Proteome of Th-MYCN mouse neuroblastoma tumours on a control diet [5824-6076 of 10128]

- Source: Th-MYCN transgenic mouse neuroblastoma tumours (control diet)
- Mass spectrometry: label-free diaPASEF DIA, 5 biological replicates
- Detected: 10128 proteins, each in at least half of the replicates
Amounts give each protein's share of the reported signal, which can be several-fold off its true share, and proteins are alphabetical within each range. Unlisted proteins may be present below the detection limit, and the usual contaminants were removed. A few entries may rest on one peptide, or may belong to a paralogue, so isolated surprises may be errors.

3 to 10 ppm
- Abcc3, ATP-binding cassette sub-family C member 3 [B2RX12]
- Ace, Angiotensin-converting enzyme [P09470]
- Acss1, Acetyl-coenzyme A synthetase 2-like, mitochondrial [Q99NB1]
- Actl6b, Actin-like protein 6B [Q99MR0]
- Aebp2, Zinc finger protein AEBP2 [Q9Z248]
- Aftph, Aftiphilin [Q80WT5]
- Aga, N(4)-(beta-N-acetylglucosaminyl)-L-asparaginase [Q64191]
- Alg9, Alpha-1,2-mannosyltransferase ALG9 [Q8VDI9]
- Ap1ar, AP1AR [E9PYF7]
- Apba3, Amyloid-beta A4 precursor protein-binding family A member 3 [O88888]
- Apbb1, Amyloid beta precursor protein binding family B member 1 [Q9QXJ1]
- Apc, Adenomatous polyposis coli protein [Q61315]
- Arhgap10, Rho GTPase-activating protein 10 [Q6Y5D8]
- Arhgap36, Rho GTPase-activating protein 36 [B1AUC7]
- Arl6ip6, ADP-ribosylation factor-like protein 6-interacting protein 6 [Q8BH07]
- Atf1, Cyclic AMP-dependent transcription factor ATF-1 [P81269]
- Atf2, Cyclic AMP-dependent transcription factor ATF-2 [P16951]
- Atf6b, Cyclic AMP-dependent transcription factor ATF-6 beta [O35451]
- Atp2a3, Sarcoplasmic/endoplasmic reticulum calcium ATPase 3 [Q64518]
- B4gat1, Beta-1,4-glucuronyltransferase 1 [Q8BWP8]
- Banp, Protein BANP [Q8VBU8]
- Baz1a, Bromodomain adjacent to zinc finger domain protein 1A [G3UWZ0]
- Brk1, Protein BRICK1 [Q91VR8]
- Casp2, Caspase-2 [P29594]
- Cav2, Caveolin-2 [Q9WVC3]
- Cbll1, E3 ubiquitin-protein ligase Hakai [Q9JIY2]
- Cbx8, Chromobox protein homolog 8 [Q9QXV1]
- Ccdc90b, Coiled-coil domain-containing protein 90B, mitochondrial [Q8C3X2]
- Ccdc92, Coiled-coil domain-containing protein 92 [Q8VDN4]
- Ccnc, Cyclin-C [Q8CAS3]
- Cdk13, Cyclin-dependent kinase 13 [Q69ZA1]
- Cdk5rap2, CDK5 regulatory subunit-associated protein 2 [Q8K389]
- Cep55, Centrosomal protein of 55 kDa [Q8BT07]
- Chid1, Chitinase domain-containing protein 1 [Q922Q9]
- Chkb, Choline/ethanolamine kinase [O55229]
- Churc1, Protein Churchill [Q6DG52]
- Cox4i2, Cytochrome c oxidase subunit 4 isoform 2, mitochondrial [Q91W29]
- Csrp3, Cysteine and glycine-rich protein 3 [P50462]
- Cstf2t, Cleavage stimulation factor subunit 2 tau variant [Q8C7E9]
- Cth, Cystathionine gamma-lyase [Q8VCN5]
- Cuedc1, CUE domain-containing protein 1 [Q8R3V6]
- Cwc25, Pre-mRNA-splicing factor CWC25 homolog [Q9DBF7]
- Daam1, Disheveled-associated activator of morphogenesis 1 [Q8BPM0]
- Dcp2, m7GpppN-mRNA hydrolase [Q9CYC6]
- Dctn6, Dynactin subunit 6 [Q9WUB4]
- Ddx25, ATP-dependent RNA helicase DDX25 [Q9QY15]
- Dennd5b, DENN domain-containing protein 5B [A2RSQ0]
- Dgat1, Diacylglycerol O-acyltransferase 1 [Q9Z2A7]
- Dhrs13, Dehydrogenase/reductase SDR family member 13 [Q5SS80]
- Dhx32, Putative pre-mRNA-splicing factor ATP-dependent RNA helicase DHX32 [Q8BZS9]
- Dolk, Dolichol kinase [Q8R2Y3]
- Dpp6, A-type potassium channel modulatory protein DPP6 [E9PWX1]
- Dpt, Dermatopontin [Q9QZZ6]
- Dpy30, Protein dpy-30 homolog [Q99LT0]
- Dsn1, Kinetochore-associated protein DSN1 homolog [Q9CYC5]
- E2f2, Transcription factor E2F2 [P56931]
- Eif1ax, Eukaryotic translation initiation factor 1A, X-chromosomal [Q8BMJ3]
- Eml5, Echinoderm microtubule-associated protein-like 5 [Q8BQM8]
- Endod1, Endonuclease domain-containing 1 protein [Q8C522]
- Endog, Endonuclease G, mitochondrial [O08600]
- Epha7, Ephrin type-A receptor 7 [Q61772]
- Epn2, Epsin-2 [Q8CHU3]
- Erc2, ERC protein 2 [Q6PH08]
- Ercc4, DNA repair endonuclease XPF [Q9QZD4]
- F11r, Junctional adhesion molecule A [O88792]
- Fam76b, Protein FAM76B [Q80XP8]
- Fastkd2, FAST kinase domain-containing protein 2, mitochondrial [Q922E6]
- Fbxo7, F-box only protein 7 [Q3U7U3]
- Fcho2, F-BAR domain only protein 2 [Q3UQN2]
- Fcn1, Ficolin-1 [O70165]
- Fcsk, L-fucose kinase [Q7TMC8]
- Fem1aa, Protein fem-1 homolog A-A [Q9Z2G1]
- Fem1c, Protein fem-1 homolog C [Q8CEF1]
- Ferry3, FERRY endosomal RAB5 effector complex subunit 3 [Q91YN0]
- Filip1l, Filamin A-interacting protein 1-like [Q6P6L0]
- Fmod, Fibromodulin [P50608]
- Fpgs, Folylpolyglutamate synthase, mitochondrial [P48760]
- Gabarap, Gamma-aminobutyric acid receptor-associated protein [Q9DCD6]
- Gdpgp1, GDP-D-glucose phosphorylase 1 [Q3TLS3]
- Ggct, Gamma-glutamylcyclotransferase [Q9D7X8]
- Gmeb2, Glucocorticoid modulatory element-binding protein 2 [P58929]
- Gpatch8, G patch domain-containing protein 8 [A2A6A1]
- Gpbp1, Vasculin [Q6NXH3]
- Gpc1, Glypican-1 [Q9QZF2]
- Gpn3, GPN-loop GTPase 3 [Q9D3W4]
- Gpr89, Golgi pH regulator [Q8BS95]
- Gramd1a, Protein Aster-A [Q8VEF1]
- Gstk1, Glutathione S-transferase kappa 1 [Q9DCM2]
- Haspin, Serine/threonine-protein kinase haspin [Q9Z0R0]
- Haus6, HAUS augmin-like complex, subunit 6 [Q6NV99]
- Hlcs, Biotin--protein ligase [Q920N2]
- Hmgxb4, High mobility group protein 2-like 1 [Q80Y32]
- Homer1, Homer protein homolog 1 [Q9Z2Y3]
- Hoxc4, Homeobox protein Hox-C4 [Q08624]
- Hscb, Iron-sulfur cluster co-chaperone protein HscB [Q8K3A0]
- Hspbap1, HSPB1-associated protein 1 [Q8BK58]
- Icam2, Intercellular adhesion molecule 2 [P35330]
- Igfbp3, Insulin-like growth factor-binding protein 3 [P47878]
- Igkv6-15, Immunoglobulin kappa variable 6-15 [A0A140T8M5]
- Ikbkg, NF-kappa-B essential modulator [O88522]
- Ino80, Chromatin-remodeling ATPase INO80 [Q6ZPV2]
- Inpp5b, Type II inositol 1,4,5-trisphosphate 5-phosphatase [Q8K337]
- Itga2b, Integrin alpha-IIb [Q9QUM0]
- Itgax, Integrin alpha-X [Q9QXH4]
- Itpka, Inositol-trisphosphate 3-kinase A [Q8R071]
- Jmjd1c, Probable JmjC domain-containing histone demethylation protein 2C [A0A0A0MQ98]
- Kat5, Histone acetyltransferase KAT5 [Q8CHK4]
- Kbtbd4, Kelch repeat and BTB domain-containing protein 4 [Q8R179]
- Klhl11, Kelch-like protein 11 [Q8CE33]
- Lactb, Serine beta-lactamase-like protein LACTB, mitochondrial [Q9EP89]
- Lars2, Probable leucine--tRNA ligase, mitochondrial [Q8VDC0]
- Limch1, LIM and calponin homology domains-containing protein 1 [Q3UH68]
- Lmbrd1, Lysosomal cobalamin transport escort protein LMBD1 [Q8K0B2]
- Lpin1, Phosphatidate phosphatase LPIN1 [Q91ZP3]
- Lrrfip1, Leucine-rich repeat flightless-interacting protein 1 [Q3UZ39]
- Mapda, N6-Methyl-AMP deaminase [Q80SY6]
- Mblac2, Acyl-coenzyme A thioesterase MBLAC2 [Q8BL86]
- Mbnl1, Muscleblind-like protein 1 [Q9JKP5]
- Mcat, Malonyl-CoA-acyl carrier protein transacylase, mitochondrial [Q8R3F5]
- Mcm9, DNA helicase MCM9 [Q2KHI9]
- Med10, Mediator of RNA polymerase II transcription subunit 10 [Q9CXU0]
- Med11, Mediator of RNA polymerase II transcription subunit 11 [Q9D8C6]
- Med25, Mediator of RNA polymerase II transcription subunit 25 [Q8VCB2]
- Mfge8, Lactadherin [P21956]
- Mfn2, Mitofusin-2 [Q80U63]
- Micu3, Calcium uptake protein 3, mitochondrial [Q9CTY5]
- Mios, GATOR2 complex protein MIOS [Q8VE19]
- Mndal, Myeloid cell nuclear differentiation antigen-like protein [D0QMC3]
- Mocs2, Molybdopterin synthase catalytic subunit [Q9Z223]
- Mphosph6, M-phase phosphoprotein 6 [Q9D1Q1]
- Mpp2, MAGUK p55 subfamily member 2 [Q9WV34]
- Msantd3, Myb/SANT-like DNA-binding domain-containing protein 3 [Q9CR78]
- Mtif3, Translation initiation factor IF-3, mitochondrial [Q9CZD5]
- Mtrr, Methionine synthase reductase [Q8C1A3]
- Mylk2, Myosin light chain kinase 2, skeletal/cardiac muscle [Q8VCR8]
- Ncor1, Nuclear receptor corepressor 1 [Q5RIM6]
- Nek6, Serine/threonine-protein kinase Nek6 [Q9ES70]
- Nfxl1, Nuclear transcription factor, X-box binding-like 1 [E9Q8I7]
- Nipa2, Magnesium transporter NIPA2 [Q9JJC8]
- Nme4, Nucleoside diphosphate kinase, mitochondrial [Q9WV84]
- Nol4, Nucleolar protein 4 [P60954]
- Nqo1, NAD(P)H dehydrogenase [quinone] 1 [Q64669]
- Nradd, Death domain-containing membrane protein NRADD [Q8CJ26]
- Nsmaf, Protein FAN [O35242]
- Nufip1, FMR1-interacting protein NUFIP1 [Q9QXX8]
- Ormdl2, ORM1-like protein 2 [Q9CQZ0]
- Otud4, OTU domain-containing protein 4 [B2RRE7]
- P01806, Ig heavy chain V region 441
- Pars2, Probable proline--tRNA ligase, mitochondrial [Q8CFI5]
- Pbld2, Phenazine biosynthesis-like domain-containing protein 2 [Q9CXN7]
- Pck1, Phosphoenolpyruvate carboxykinase, cytosolic [GTP] [Q9Z2V4]
- Pdk2, [Pyruvate dehydrogenase (acetyl-transferring)] kinase isozyme 2, mitochondrial [Q9JK42]
- Pdp2, [Pyruvate dehydrogenase [acetyl-transferring]]-phosphatase 2, mitochondrial [Q504M2]
- Pdrg1, p53 and DNA damage-regulated protein 1 [P59048]
- Pex10, Peroxisome biogenesis factor 10 [B1AUE5]
- Pex13, Peroxisomal membrane protein PEX13 [Q9D0K1]
- Pggt1b, Geranylgeranyl transferase type-1 subunit beta [Q8BUY9]
- Pgs1, CDP-diacylglycerol--glycerol-3-phosphate 3-phosphatidyltransferase, mitochondrial [Q8BHF7]
- Phrf1, PHD and RING finger domain-containing protein 1 [A6H619]
- Pla2g6, 85/88 kDa calcium-independent phospholipase A2 [P97819]
- Plbd1, Phospholipase B-like 1 [Q8VCI0]
- Plcb3, 1-phosphatidylinositol 4,5-bisphosphate phosphodiesterase beta-3 [P51432]
- Plcl2, Inactive phospholipase C-like protein 2 [Q8K394]
- Plxnb3, Plexin-B3 [Q9QY40]
- Poc5, Centrosomal protein POC5 [Q9DBS8]
- Ppox, Protoporphyrinogen oxidase [P51175]
- Ppp1r12c, Protein phosphatase 1 regulatory subunit 12C [Q3UMT1]
- Prcc, Papillary Renal Cell carcinoma (Translocation-associated) [Q9EQC8]
- Prex1, Phosphatidylinositol 3,4,5-trisphosphate-dependent Rac exchanger 1 protein [Q69ZK0]
- Prkce, Protein kinase C epsilon type [P16054]
- Prkg1, cGMP-dependent protein kinase 1 [P0C605]
- Prorp, Mitochondrial ribonuclease P catalytic subunit [Q8JZY4]
- Ptpn9, Tyrosine-protein phosphatase non-receptor type 9 [O35239]
- Ptprn2, Receptor-type tyrosine-protein phosphatase N2 [P80560]
- Pxylp1, 2-phosphoxylose phosphatase 1 [Q8BHA9]
- Q8C3W1, Uncharacterized protein C1orf198 homolog
- Q8C5K5, Uncharacterized protein CXorf38 homolog
- Rabgef1, Rab5 GDP/GTP exchange factor [Q9JM13]
- Rad51b, DNA repair protein RAD51 homolog 2 [O35719]
- Ranbp17, Ran-binding protein 17 [Q99NF8]
- Rapgef6, Rap guanine nucleotide exchange factor (GEF) 6 [B2RUJ6]
- Rbck1, RanBP-type and C3HC4-type zinc finger-containing protein 1 [Q9WUB0]
- Rbfa, Putative ribosome-binding factor A, mitochondrial [Q6P3B9]
- Rlig1, RNA ligase 1 [Q8BHN7]
- Rnf4, E3 ubiquitin-protein ligase RNF4 [Q9QZS2]
- Rpp40, Ribonuclease P protein subunit p40 [Q8R1F9]
- Rrn3, RNA polymerase I-specific transcription initiation factor RRN3 [B2RS91]
- Rufy1, RUN and FYVE domain-containing protein 1 [Q8BIJ7]
- Saa1, Serum amyloid A-1 protein [P05366]
- Samd8, Sphingomyelin synthase-related protein 1 [Q9DA37]
- Saraf, Store-operated calcium entry-associated regulatory factor [Q8R3Q0]
- Sash3, SAM and SH3 domain-containing protein 3 [Q8K352]
- Sbf1, Myotubularin-related protein 5 [Q6ZPE2]
- Sbf2, Myotubularin-related protein 13 [E9PXF8]
- Sclt1, Sodium channel and clathrin linker 1 [G5E861]
- Scnm1, Sodium channel modifier 1 [Q8K136]
- Sfxn5, Sideroflexin-5 [Q925N0]
- Sipa1, Signal-induced proliferation-associated protein 1 [E9Q0Y4]
- Ska3, SKA complex subunit 3 [Q8C263]
- Slc15a4, Solute carrier family 15 member 4 [Q91W98]
- Slc29a2, Equilibrative nucleoside transporter 2 [Q61672]
- Slc35a1, CMP-sialic acid transporter [Q61420]
- Slc39a3, Zinc transporter ZIP3 [Q99K24]
- Smcr8, Guanine nucleotide exchange protein SMCR8 [Q3UMB5]
- Smg1, Serine/threonine-protein kinase SMG1 [Q8BKX6]
- Smg5, Nonsense-mediated mRNA decay factor SMG5 [Q6ZPY2]
- Smim15, Small integral membrane protein 15 [Q3UTD9]
- Smim7, Small integral membrane protein 7 [Q5RKS2]
- Snapin, SNARE-associated protein Snapin [Q9Z266]
- Specc1, Cytospin-B [Q5SXY1]
- Spire1, Spire type actin nucleation factor 1 [A0A5H1ZRL1]
- Sra1, Steroid receptor RNA activator 1 [Q80VJ2]
- Srgap3, SLIT-ROBO Rho GTPase-activating protein 3 [Q812A2]
- Sspn, Sarcospan [Q62147]
- St7l, Suppression of tumorigenicity 7-like [V9GXQ4]
- Stab1, Stabilin-1 [G3X973]
- Stard3nl, STARD3 N-terminal like [A0A0G2JE93]
- Stard5, StAR-related lipid transfer protein 5 [Q9EPQ7]
- Stat2, Signal transducer and activator of transcription [Q9QXJ2]
- Stmn4, Stathmin-4 [D3Z4C2]
- Synpo, Synaptopodin [E9Q3E2]
- Taf6, Transcription initiation factor TFIID subunit 6 [Q62311]
- Tasor2, Protein TASOR 2 [Q5DTT3]
- Tex264, Testis-expressed protein 264 homolog [E9Q137]
- Tgfbr1, TGF-beta receptor type-1 [Q64729]
- Thnsl1, Threonine synthase-like 1 [Q8BH55]
- Tma16, Translation machinery-associated protein 16 [Q9CR02]
- Tmtc4, Protein O-mannosyl-transferase TMTC4 [Q8BG19]
- Tom1l1, TOM1-like protein 1 [Q923U0]
- Trdn, Triadin [E9Q9K5]
- Trip4, Activating signal cointegrator 1 [Q9QXN3]
- Tsc22d2, TSC22 domain family protein 2 [E9Q7M2]
- Tspan14, Tetraspanin-14 [Q8QZY6]
- Tspyl5, Testis-specific Y-encoded-like protein 5 [Q69ZB3]
- Ttc9c, Tetratricopeptide repeat protein 9C [Q810A3]
- Tuba8, Tubulin alpha-8 chain [Q9JJZ2]
- Twsg1, Twisted gastrulation protein homolog 1 [Q9EP52]
- Ube2w, Ubiquitin-conjugating enzyme E2 W [Q8VDW4]
- Ube2z, Ubiquitin-conjugating enzyme E2 Z [Q3UE37]
- Ugt2b1, UDP-glucuronosyltransferase [Q8R084]
- Uhrf2, E3 ubiquitin-protein ligase UHRF2 [Q7TMI3]
- Uqcc5, Ubiquinol-cytochrome c reductase complex assembly factor 5 [Q8C1Q6]
- Usp42, Ubiquitin carboxyl-terminal hydrolase 42 [B2RQC2]
- Uvrag, UV radiation resistance-associated protein [Q8K245]
- Wdr54, WD repeat-containing protein 54 [Q9R0D8]
- Wrap53, Telomerase Cajal body protein 1 [Q8VC51]
- Yipf5, Protein YIPF5 [Q9EQQ2]
- Zbtb11, Zinc finger and BTB domain-containing protein 11 [G5E8B9]
- Zfc3h1, Zinc finger, C3H1-type containing [B2RT41]
- Zfp646, Zinc finger protein 646 [Q6NV66]
- Zfyve16, Zinc finger FYVE domain-containing protein 16 [Q80U44]
- Znf219, Zinc finger protein 219 [Q6IQX8]
- Znhit3, Zinc finger HIT domain-containing protein 3 [Q9CQK1]